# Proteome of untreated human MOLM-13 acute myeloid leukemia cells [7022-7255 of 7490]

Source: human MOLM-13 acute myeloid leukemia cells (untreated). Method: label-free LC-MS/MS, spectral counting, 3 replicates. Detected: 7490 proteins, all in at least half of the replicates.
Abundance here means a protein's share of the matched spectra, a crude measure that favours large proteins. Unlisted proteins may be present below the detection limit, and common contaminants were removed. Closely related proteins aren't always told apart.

7022. SPINK1 Serine protease inhibitor Kazal-type 1 [P00995]: 11 ppm, detected in 2 of 3
7023. CEP83 Centrosomal protein of 83 kDa [Q9Y592]: 11 ppm, detected in 2 of 3
7024. NLGN4Y Neuroligin-4, Y-linked [Q8NFZ3]: 11 ppm, detected in 2 of 3
7025. EFCAB3 EF-hand calcium-binding domain-containing protein 3 [Q8N7B9]: 11 ppm, detected in 2 of 3
7026. CLN3 Battenin [Q13286]: 11 ppm, detected in 2 of 3
7027. AGBL4 Cytosolic carboxypeptidase 6 [Q5VU57]: 11 ppm, detected in 2 of 3
7028. FADS6 Fatty acid desaturase 6 [Q8N9I5]: 11 ppm, detected in 2 of 3
7029. YIPF4 Protein YIPF4 [Q9BSR8]: 11 ppm, detected in 2 of 3
7030. C7orf57 Uncharacterized protein C7orf57 [Q8NEG2]: 11 ppm, detected in 2 of 3
7031. PAX2 Paired box protein Pax-2 [Q02962]: 11 ppm, detected in 2 of 3
7032. HEPH Hephaestin [Q9BQS7]: 11 ppm, detected in 2 of 3
7033. SPPL2A Signal peptide peptidase-like 2A [Q8TCT8]: 11 ppm, detected in 2 of 3
7034. SEMA3D Semaphorin-3D [O95025]: 11 ppm, detected in 2 of 3
7035. ADGRA3 Adhesion G protein-coupled receptor A3 [Q8IWK6]: 11 ppm, detected in 2 of 3
7036. IL4R Interleukin-4 receptor subunit alpha [P24394]: 11 ppm, detected in 2 of 3
7037. ALDH2 Aldehyde dehydrogenase, mitochondrial [P05091]: 11 ppm, detected in 2 of 3
7038. PALS1 Protein PALS1 [Q8N3R9]: 11 ppm, detected in 2 of 3
7039. PKLR Pyruvate kinase PKLR [P30613]: 11 ppm, detected in 2 of 3
7040. PDE7B 3',5'-cyclic-AMP phosphodiesterase 7B [Q9NP56]: 11 ppm, detected in 2 of 3
7041. NP_001075957.1 putative dehydrogenase\reductase SDR family member 4-like 2: 11 ppm, detected in 2 of 3
7042. ADRA1A Alpha-1A adrenergic receptor [P35348]: 11 ppm, detected in 2 of 3
7043. CLCN6 H(+)/Cl(-) exchange transporter 6 [P51797]: 11 ppm, detected in 2 of 3
7044. KCNAB1 Voltage-gated potassium channel subunit beta-1 [Q14722]: 11 ppm, detected in 2 of 3
7045. ACAP2 Arf-GAP with coiled-coil, ANK repeat and PH domain-containing protein 2 [Q15057]: 11 ppm, detected in 2 of 3
7046. CAMSAP3 Calmodulin-regulated spectrin-associated protein 3 [Q9P1Y5]: 11 ppm, detected in 2 of 3
7047. XP_001127575.4 uncharacterized protein LOC728503: 11 ppm, detected in 2 of 3
7048. SKA1 SKA complex subunit 1 [Q96BD8]: 11 ppm, detected in 2 of 3
7049. JAG2 Protein jagged-2 [Q9Y219]: 11 ppm, detected in 2 of 3
7050. GJC3 Gap junction gamma-3 protein [Q8NFK1]: 11 ppm, detected in 2 of 3
7051. SLC38A10 Solute carrier family 38 member 10 [Q9HBR0]: 11 ppm, detected in 2 of 3
7052. NENF Neudesin [Q9UMX5]: 11 ppm, detected in 2 of 3
7053. MRPL42 Large ribosomal subunit protein mL42 [Q9Y6G3]: 11 ppm, detected in 2 of 3
7054. MEX3C RNA-binding E3 ubiquitin-protein ligase MEX3C [Q5U5Q3]: 11 ppm, detected in 2 of 3
7055. ATP2B3 Plasma membrane calcium-transporting ATPase 3 [Q16720]: 11 ppm, detected in 2 of 3
7056. USP22 Ubiquitin carboxyl-terminal hydrolase 22 [Q9UPT9]: 11 ppm, detected in 2 of 3
7057. TPM1 Tropomyosin alpha-1 chain [P09493]: 11 ppm, detected in 2 of 3
7058. SERPING1 Plasma protease C1 inhibitor [P05155]: 11 ppm, detected in 2 of 3
7059. VCAM1 Vascular cell adhesion protein 1 [P19320]: 11 ppm, detected in 2 of 3
7060. FSTL5 Follistatin-related protein 5 [Q8N475]: 11 ppm, detected in 2 of 3
7061. MYH7B Myosin-7B [A7E2Y1]: 11 ppm, detected in 2 of 3
7062. METTL9 Protein-L-histidine N-pros-methyltransferase [Q9H1A3]: 11 ppm, detected in 2 of 3
7063. PALMD Palmdelphin [Q9NP74]: 11 ppm, detected in 2 of 3
7064. OTX2 Homeobox protein OTX2 [P32243]: 11 ppm, detected in 2 of 3
7065. CCM2 Cerebral cavernous malformations 2 protein [Q9BSQ5]: 11 ppm, detected in 2 of 3
7066. MFAP3 Microfibril-associated glycoprotein 3 [P55082]: 11 ppm, detected in 2 of 3
7067. ARHGAP10 Rho GTPase-activating protein 10 [A1A4S6]: 11 ppm, detected in 2 of 3
7068. ZSWIM8 Zinc finger SWIM domain-containing protein 8 [A7E2V4]: 11 ppm, detected in 2 of 3
7069. MYOM3 Myomesin-3 [Q5VTT5]: 11 ppm, detected in 2 of 3
7070. RAD21L1 Double-strand-break repair protein rad21-like protein 1 [Q9H4I0]: 11 ppm, detected in 2 of 3
7071. ZBTB33 Transcriptional regulator Kaiso [Q86T24]: 11 ppm, detected in 2 of 3
7072. ARHGEF17 Rho guanine nucleotide exchange factor 17 [Q96PE2]: 11 ppm, detected in 2 of 3
7073. UBE2W Ubiquitin-conjugating enzyme E2 W [Q96B02]: 11 ppm, detected in 2 of 3
7074. NDUFAF1 Complex I intermediate-associated protein 30, mitochondrial [Q9Y375]: 11 ppm, detected in 2 of 3
7075. AP5Z1 AP-5 complex subunit zeta-1 [O43299]: 11 ppm, detected in 2 of 3
7076. SPTLC3 Serine palmitoyltransferase 3 [Q9NUV7]: 11 ppm, detected in 2 of 3
7077. CEP164 Centrosomal protein of 164 kDa [Q9UPV0]: 11 ppm, detected in 2 of 3
7078. PTGDR Prostaglandin D2 receptor [Q13258]: 11 ppm, detected in 2 of 3
7079. NP_079488.2 CXXC-type zinc finger protein 4: 11 ppm, detected in 2 of 3
7080. GZMA Granzyme A [P12544]: 11 ppm, detected in 2 of 3
7081. VWA7 von Willebrand factor A domain-containing protein 7 [Q9Y334]: 11 ppm, detected in 2 of 3
7082. IQSEC3 IQ motif and SEC7 domain-containing protein 3 [Q9UPP2]: 11 ppm, detected in 2 of 3
7083. EFCAB14 EF-hand calcium-binding domain-containing protein 14 [O75071]: 11 ppm, detected in 2 of 3
7084. KIAA0319 Dyslexia-associated protein KIAA0319 [Q5VV43]: 11 ppm, detected in 2 of 3
7085. PCMTD2 Protein-L-isoaspartate O-methyltransferase domain-containing protein 2 [Q9NV79]: 11 ppm, detected in 2 of 3
7086. PCDHGC4 Protocadherin gamma-C4 [Q9Y5F7]: 11 ppm, detected in 2 of 3
7087. RELB Transcription factor RelB [Q01201]: 11 ppm, detected in 2 of 3
7088. ANKRD34C Ankyrin repeat domain-containing protein 34C [P0C6C1]: 11 ppm, detected in 2 of 3
7089. ZNF142 Zinc finger protein 142 [P52746]: 11 ppm, detected in 2 of 3
7090. FARS2 Phenylalanine--tRNA ligase, mitochondrial [O95363]: 11 ppm, detected in 2 of 3
7091. UNC80 Protein unc-80 homolog [Q8N2C7]: 11 ppm, detected in 2 of 3
7092. HYCC1 Hyccin [Q9BYI3]: 11 ppm, detected in 2 of 3
7093. DMTF1 Cyclin-D-binding Myb-like transcription factor 1 [Q9Y222]: 11 ppm, detected in 2 of 3
7094. ZNF658 Zinc finger protein 658 [Q5TYW1]: 11 ppm, detected in 2 of 3
7095. ZNF101 Zinc finger protein 101 [Q8IZC7]: 11 ppm, detected in 2 of 3
7096. IMPACT Protein IMPACT [Q9P2X3]: 11 ppm, detected in 2 of 3
7097. EMILIN2 EMILIN-2 [Q9BXX0]: 11 ppm, detected in 2 of 3
7098. XP_003960026.1 uncharacterized protein LOC101060117: 11 ppm, detected in 2 of 3
7099. CFAP184 Cilia- and flagella-associated protein 184 [Q2M329]: 11 ppm, detected in 2 of 3
7100. LIPE Hormone-sensitive lipase [Q05469]: 11 ppm, detected in 2 of 3
7101. NP_055392.1 bromodomain-containing protein 1: 11 ppm, detected in 2 of 3
7102. DTNA Dystrobrevin alpha [Q9Y4J8]: 11 ppm, detected in 2 of 3
7103. PPP4R4 Serine/threonine-protein phosphatase 4 regulatory subunit 4 [Q6NUP7]: 11 ppm, detected in 2 of 3
7104. NPHP3 Nephrocystin-3 [Q7Z494]: 11 ppm, detected in 2 of 3
7105. PSMG3 Proteasome assembly chaperone 3 [Q9BT73]: 11 ppm, detected in 2 of 3
7106. TRPV1 Transient receptor potential cation channel subfamily V member 1 [Q8NER1]: 11 ppm, detected in 2 of 3
7107. SDC1 Syndecan-1 [P18827]: 11 ppm, detected in 2 of 3
7108. TCAF1 TRPM8 channel-associated factor 1 [Q9Y4C2]: 11 ppm, detected in 2 of 3
7109. PAOX Peroxisomal N(1)-acetyl-spermine/spermidine oxidase [Q6QHF9]: 11 ppm, detected in 2 of 3
7110. CASP7 Caspase-7 [P55210]: 11 ppm, detected in 2 of 3
7111. CCDC167 Coiled-coil domain-containing protein 167 [Q9P0B6]: 11 ppm, detected in 2 of 3
7112. MPLKIP M-phase-specific PLK1-interacting protein [Q8TAP9]: 11 ppm, detected in 2 of 3
7113. MPP3 MAGUK p55 subfamily member 3 [Q13368]: 11 ppm, detected in 2 of 3
7114. FOXP1 Forkhead box protein P1 [Q9H334]: 11 ppm, detected in 2 of 3
7115. NR2E3 Photoreceptor-specific nuclear receptor [Q9Y5X4]: 11 ppm, detected in 2 of 3
7116. RPL36A Large ribosomal subunit protein eL42 [P83881]: 11 ppm, detected in 2 of 3
7117. POC1A POC1 centriolar protein homolog A [Q8NBT0]: 11 ppm, detected in 2 of 3
7118. WDR37 WD repeat-containing protein 37 [Q9Y2I8]: 11 ppm, detected in 2 of 3
7119. THBS3 Thrombospondin-3 [P49746]: 11 ppm, detected in 2 of 3
7120. TCTE1 Dynein regulatory complex subunit 5 [Q5JU00]: 11 ppm, detected in 2 of 3
7121. PNMA6A Paraneoplastic antigen-like protein 6A [P0CW24]: 11 ppm, detected in 2 of 3
7122. SP9 Transcription factor Sp9 [P0CG40]: 11 ppm, detected in 2 of 3
7123. SLF2 SMC5-SMC6 complex localization factor protein 2 [Q8IX21]: 11 ppm, detected in 2 of 3
7124. C11orf68 UPF0696 protein C11orf68 [Q9H3H3]: 11 ppm, detected in 2 of 3
7125. ADCY7 Adenylate cyclase type 7 [P51828]: 11 ppm, detected in 2 of 3
7126. RBBP8 DNA endonuclease RBBP8 [Q99708]: 11 ppm, detected in 2 of 3
7127. ANKRD13B Ankyrin repeat domain-containing protein 13B [Q86YJ7]: 11 ppm, detected in 2 of 3
7128. PIK3CA Phosphatidylinositol 4,5-bisphosphate 3-kinase catalytic subunit alpha isoform [P42336]: 11 ppm, detected in 2 of 3
7129. KBTBD2 Kelch repeat and BTB domain-containing protein 2 [Q8IY47]: 11 ppm, detected in 2 of 3
7130. MRTFA Myocardin-related transcription factor A [Q969V6]: 11 ppm, detected in 2 of 3
7131. RIMKLB Beta-citrylglutamate synthase B [Q9ULI2]: 11 ppm, detected in 2 of 3
7132. YEATS2 YEATS domain-containing protein 2 [Q9ULM3]: 11 ppm, detected in 2 of 3
7133. PHACTR4 Phosphatase and actin regulator 4 [Q8IZ21]: 11 ppm, detected in 2 of 3
7134. DZIP1L Cilium assembly protein DZIP1L [Q8IYY4]: 11 ppm, detected in 2 of 3
7135. IL15RA Interleukin-15 receptor subunit alpha [Q13261]: 11 ppm, detected in 2 of 3
7136. CERCAM Inactive glycosyltransferase 25 family member 3 [Q5T4B2]: 11 ppm, detected in 2 of 3
7137. MTCL1 Microtubule cross-linking factor 1 [Q9Y4B5]: 11 ppm, detected in 2 of 3
7138. TAS2R10 Taste receptor type 2 member 10 [Q9NYW0]: 11 ppm, detected in 2 of 3
7139. WSCD2 Sialate:O-sulfotransferase 2 [Q2TBF2]: 11 ppm, detected in 2 of 3
7140. VAMP2 Vesicle-associated membrane protein 2 [P63027]: 11 ppm, detected in 2 of 3
7141. ICMT Protein-S-isoprenylcysteine O-methyltransferase [O60725]: 11 ppm, detected in 2 of 3
7142. CASC3 Protein CASC3 [O15234]: 11 ppm, detected in 2 of 3
7143. CARD11 Caspase recruitment domain-containing protein 11 [Q9BXL7]: 11 ppm, detected in 2 of 3
7144. XRCC3 DNA repair protein XRCC3 [O43542]: 11 ppm, detected in 2 of 3
7145. ABTB2 Ankyrin repeat and BTB/POZ domain-containing protein 2 [Q8N961]: 11 ppm, detected in 2 of 3
7146. ZFYVE16 Zinc finger FYVE domain-containing protein 16 [Q7Z3T8]: 11 ppm, detected in 2 of 3
7147. KLB Beta-klotho [Q86Z14]: 11 ppm, detected in 2 of 3
7148. RC3H2 Roquin-2 [Q9HBD1]: 11 ppm, detected in 2 of 3
7149. PDE6B Rod cGMP-specific 3',5'-cyclic phosphodiesterase subunit beta [P35913]: 11 ppm, detected in 2 of 3
7150. XP_003959974.1 uncharacterized protein LOC100996885: 11 ppm, detected in 2 of 3
7151. TPM2 Tropomyosin beta chain [P07951]: 11 ppm, detected in 2 of 3
7152. PLD1 Phospholipase D1 [Q13393]: 11 ppm, detected in 2 of 3
7153. GPRASP1 G-protein coupled receptor-associated sorting protein 1 [Q5JY77]: 11 ppm, detected in 2 of 3
7154. SHTN1 Shootin-1 [A0MZ66]: 11 ppm, detected in 2 of 3
7155. XP_003960012.1 BCL-6 corepressor-like: 11 ppm, detected in 2 of 3
7156. STBD1 Starch-binding domain-containing protein 1 [O95210]: 11 ppm, detected in 2 of 3
7157. TRIM41 E3 ubiquitin-protein ligase TRIM41 [Q8WV44]: 11 ppm, detected in 2 of 3
7158. COL11A2 Collagen alpha-2(XI) chain [P13942]: 11 ppm, detected in 2 of 3
7159. CLASRP CLK4-associating serine/arginine rich protein [Q8N2M8]: 11 ppm, detected in 2 of 3
7160. AP5B1 AP-5 complex subunit beta-1 [Q2VPB7]: 11 ppm, detected in 2 of 3
7161. KMT2E Inactive histone-lysine N-methyltransferase 2E [Q8IZD2]: 11 ppm, detected in 2 of 3
7162. CHMP1B Charged multivesicular body protein 1b [Q7LBR1]: 11 ppm, detected in 2 of 3
7163. GIPC1 PDZ domain-containing protein GIPC1 [O14908]: 11 ppm, detected in 2 of 3
7164. MAN2A2 Alpha-mannosidase 2x [P49641]: 11 ppm, detected in 2 of 3
7165. DDX4 Probable ATP-dependent RNA helicase DDX4 [Q9NQI0]: 11 ppm, detected in 2 of 3
7166. CSNK1G2 Casein kinase I isoform gamma-2 [P78368]: 11 ppm, detected in 2 of 3
7167. RBM15B Putative RNA-binding protein 15B [Q8NDT2]: 11 ppm, detected in 2 of 3
7168. SCMH1 Polycomb protein SCMH1 [Q96GD3]: 11 ppm, detected in 2 of 3
7169. RIMS2 Regulating synaptic membrane exocytosis protein 2 [Q9UQ26]: 11 ppm, detected in 2 of 3
7170. FAM186B Protein FAM186B [Q8IYM0]: 11 ppm, detected in 2 of 3
7171. ZSCAN5B Zinc finger and SCAN domain-containing protein 5B [A6NJL1]: 11 ppm, detected in 2 of 3
7172. GAS2L3 GAS2-like protein 3 [Q86XJ1]: 11 ppm, detected in 2 of 3
7173. GRIP2 Glutamate receptor-interacting protein 2 [Q9C0E4]: 11 ppm, detected in 2 of 3
7174. RABL2B Rab-like protein 2B [Q9UNT1]: 11 ppm, detected in 2 of 3
7175. WNT10A Protein Wnt-10a [Q9GZT5]: 11 ppm, detected in 2 of 3
7176. ODAD4 Outer dynein arm-docking complex subunit 4 [Q96NG3]: 11 ppm, detected in 2 of 3
7177. GRIN2D Glutamate receptor ionotropic, NMDA 2D [O15399]: 11 ppm, detected in 2 of 3
7178. ZFYVE1 Zinc finger FYVE domain-containing protein 1 [Q9HBF4]: 11 ppm, detected in 2 of 3
7179. THAP9 DNA transposase THAP9 [Q9H5L6]: 11 ppm, detected in 2 of 3
7180. GRM8 Metabotropic glutamate receptor 8 [O00222]: 11 ppm, detected in 2 of 3
7181. FAM171B Protein FAM171B [Q6P995]: 11 ppm, detected in 2 of 3
7182. YIPF5 Protein YIPF5 [Q969M3]: 11 ppm, detected in 2 of 3
7183. MDH1B Putative malate dehydrogenase 1B [Q5I0G3]: 8.1 ppm, detected in 2 of 3
7184. MZT1 Mitotic-spindle organizing protein 1 [Q08AG7]: 8.1 ppm, detected in 2 of 3
7185. ENGASE Cytosolic endo-beta-N-acetylglucosaminidase [Q8NFI3]: 8.1 ppm, detected in 2 of 3
7186. TTC13 Tetratricopeptide repeat protein 13 [Q8NBP0]: 8.1 ppm, detected in 2 of 3
7187. REEP1 Receptor expression-enhancing protein 1 [Q9H902]: 8.1 ppm, detected in 2 of 3
7188. FERMT2 Fermitin family homolog 2 [Q96AC1]: 8.1 ppm, detected in 2 of 3
7189. PRAMEF19/PRAMEF18 PRAME family member 19 [Q5SWL8]: 8.1 ppm, detected in 2 of 3
7190. CCDC102B Coiled-coil domain-containing protein 102B [Q68D86]: 8.1 ppm, detected in 2 of 3
7191. HDAC7 Histone deacetylase 7 [Q8WUI4]: 8.1 ppm, detected in 2 of 3
7192. PTAR1 Protein prenyltransferase alpha subunit repeat-containing protein 1 [Q7Z6K3]: 8.1 ppm, detected in 2 of 3
7193. PACS1 Phosphofurin acidic cluster sorting protein 1 [Q6VY07]: 8.1 ppm, detected in 2 of 3
7194. KCTD19 BTB/POZ domain-containing protein KCTD19 [Q17RG1]: 8.1 ppm, detected in 2 of 3
7195. VWDE von Willebrand factor D and EGF domain-containing protein [Q8N2E2]: 8.1 ppm, detected in 2 of 3
7196. MORN5 MORN repeat-containing protein 5 [Q5VZ52]: 8.1 ppm, detected in 2 of 3
7197. CAVIN1 Caveolae-associated protein 1 [Q6NZI2]: 8.1 ppm, detected in 2 of 3
7198. TSPAN7 Tetraspanin-7 [P41732]: 8.1 ppm, detected in 2 of 3
7199. TMEM132D Transmembrane protein 132D [Q14C87]: 8.1 ppm, detected in 2 of 3
7200. CAPN12 Calpain-12 [Q6ZSI9]: 8.1 ppm, detected in 2 of 3
7201. TMEM256 Transmembrane protein 256 [Q8N2U0]: 8.1 ppm, detected in 2 of 3
7202. SCUBE1 Signal peptide, CUB and EGF-like domain-containing protein 1 [Q8IWY4]: 8.1 ppm, detected in 2 of 3
7203. PTCHD1 Patched domain-containing protein 1 [Q96NR3]: 8.1 ppm, detected in 2 of 3
7204. IGSF5 Immunoglobulin superfamily member 5 [Q9NSI5]: 8.1 ppm, detected in 2 of 3
7205. STXBP4 Syntaxin-binding protein 4 [Q6ZWJ1]: 8.1 ppm, detected in 2 of 3
7206. ADCY5 Adenylate cyclase type 5 [O95622]: 8.1 ppm, detected in 2 of 3
7207. XKRX XK-related protein 2 [Q6PP77]: 8.1 ppm, detected in 2 of 3
7208. INAVA Innate immunity activator protein [Q3KP66]: 8.1 ppm, detected in 2 of 3
7209. KHDRBS2 KH domain-containing, RNA-binding, signal transduction-associated protein 2 [Q5VWX1]: 8.1 ppm, detected in 2 of 3
7210. HMGCLL1 3-hydroxy-3-methylglutaryl-CoA lyase, cytoplasmic [Q8TB92]: 8.1 ppm, detected in 2 of 3
7211. TGFBR1 TGF-beta receptor type-1 [P36897]: 8.1 ppm, detected in 2 of 3
7212. PLEKHM3 Pleckstrin homology domain-containing family M member 3 [Q6ZWE6]: 8.1 ppm, detected in 2 of 3
7213. MBIP MAP3K12-binding inhibitory protein 1 [Q9NS73]: 8.1 ppm, detected in 2 of 3
7214. SKP2 S-phase kinase-associated protein 2 [Q13309]: 8.1 ppm, detected in 2 of 3
7215. MORC4 MORC family CW-type zinc finger protein 4 [Q8TE76]: 8.1 ppm, detected in 2 of 3
7216. GPR34 Probable G-protein coupled receptor 34 [Q9UPC5]: 8.1 ppm, detected in 2 of 3
7217. MEF2A Myocyte-specific enhancer factor 2A [Q02078]: 8.1 ppm, detected in 2 of 3
7218. SMTNL1 Smoothelin-like protein 1 [A8MU46]: 8.1 ppm, detected in 2 of 3
7219. KLHL22 Kelch-like protein 22 [Q53GT1]: 8.1 ppm, detected in 2 of 3
7220. NECTIN4 Nectin-4 [Q96NY8]: 8.1 ppm, detected in 2 of 3
7221. SRGAP3 SLIT-ROBO Rho GTPase-activating protein 3 [O43295]: 8.1 ppm, detected in 2 of 3
7222. BCORL1 BCL-6 corepressor-like protein 1 [Q5H9F3]: 8.1 ppm, detected in 2 of 3
7223. SLC12A4 Solute carrier family 12 member 4 [Q9UP95]: 8.1 ppm, detected in 2 of 3
7224. PTCH2 Protein patched homolog 2 [Q9Y6C5]: 8.1 ppm, detected in 2 of 3
7225. BBS12 Chaperonin-containing T-complex member BBS12 [Q6ZW61]: 8.1 ppm, detected in 2 of 3
7226. CEBPG CCAAT/enhancer-binding protein gamma [P53567]: 8.1 ppm, detected in 2 of 3
7227. CD101 Immunoglobulin superfamily member 2 [Q93033]: 8.1 ppm, detected in 2 of 3
7228. ENC1 Ectoderm-neural cortex protein 1 [O14682]: 8.1 ppm, detected in 2 of 3
7229. ZCWPW1 Zinc finger CW-type PWWP domain protein 1 [Q9H0M4]: 8.1 ppm, detected in 2 of 3
7230. SH3D21 SH3 domain-containing protein 21 [A4FU49]: 8.1 ppm, detected in 2 of 3
7231. GAB1 GRB2-associated-binding protein 1 [Q13480]: 8.1 ppm, detected in 2 of 3
7232. ST8SIA1 Alpha-N-acetylneuraminide alpha-2,8-sialyltransferase [Q92185]: 8.1 ppm, detected in 2 of 3
7233. SYP Synaptophysin [P08247]: 8.1 ppm, detected in 2 of 3
7234. GPC5 Glypican-5 [P78333]: 8.1 ppm, detected in 2 of 3
7235. AASS Alpha-aminoadipic semialdehyde synthase, mitochondrial [Q9UDR5]: 8.1 ppm, detected in 2 of 3
7236. PSD3 PH and SEC7 domain-containing protein 3 [Q9NYI0]: 8.1 ppm, detected in 2 of 3
7237. NOCT Nocturnin [Q9UK39]: 8.1 ppm, detected in 2 of 3
7238. TOGARAM1 TOG array regulator of axonemal microtubules protein 1 [Q9Y4F4]: 8.1 ppm, detected in 2 of 3
7239. TLR9 Toll-like receptor 9 [Q9NR96]: 8.1 ppm, detected in 2 of 3
7240. KLHL21 Kelch-like protein 21 [Q9UJP4]: 8.1 ppm, detected in 2 of 3
7241. LPAR6 Lysophosphatidic acid receptor 6 [P43657]: 8.1 ppm, detected in 2 of 3
7242. SDR39U1 Epimerase family protein SDR39U1 [Q9NRG7]: 8.1 ppm, detected in 2 of 3
7243. ANO8 Anoctamin-8 [Q9HCE9]: 8.1 ppm, detected in 2 of 3
7244. SPIDR DNA repair-scaffolding protein [Q14159]: 8.1 ppm, detected in 2 of 3
7245. SGIP1 SH3-containing GRB2-like protein 3-interacting protein 1 [Q9BQI5]: 8.1 ppm, detected in 2 of 3
7246. MAGED1 Melanoma-associated antigen D1 [Q9Y5V3]: 8.1 ppm, detected in 2 of 3
7247. RIN2 Ras and Rab interactor 2 [Q8WYP3]: 8.1 ppm, detected in 2 of 3
7248. ANKK1 Ankyrin repeat and protein kinase domain-containing protein 1 [Q8NFD2]: 8.1 ppm, detected in 2 of 3
7249. MARK1 Serine/threonine-protein kinase MARK1 [Q9P0L2]: 8.1 ppm, detected in 2 of 3
7250. PEX16 Peroxisomal membrane protein PEX16 [Q9Y5Y5]: 8.1 ppm, detected in 2 of 3
7251. SH3PXD2A SH3 and PX domain-containing protein 2A [Q5TCZ1]: 8.1 ppm, detected in 2 of 3
7252. PTPN14 Tyrosine-protein phosphatase non-receptor type 14 [Q15678]: 8.1 ppm, detected in 2 of 3
7253. ALDH1L1 Cytosolic 10-formyltetrahydrofolate dehydrogenase [O75891]: 8.1 ppm, detected in 2 of 3
7254. NBR1 Next to BRCA1 gene 1 protein [Q14596]: 8.1 ppm, detected in 2 of 3
7255. KRT8 Keratin, type II cytoskeletal 8 [P05787]: 8.1 ppm, detected in 2 of 3